# tim21 Mitochondrial import inner membrane translocase subunit tim21 in Schizosaccharomyces pombe

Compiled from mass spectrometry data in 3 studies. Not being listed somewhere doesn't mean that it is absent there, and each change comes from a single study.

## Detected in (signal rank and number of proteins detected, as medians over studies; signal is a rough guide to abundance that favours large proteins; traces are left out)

cultured cells [rank 1200 of 3000 (2 studies, 1200 to 1300)]

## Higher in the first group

phosphate-free medium for 12 h vs before starvation, in Schizosaccharomyces pombe whole-cell lysates: 1.3-fold
phosphate-free medium for 24 h vs before starvation, in Schizosaccharomyces pombe whole-cell lysates: 1.9-fold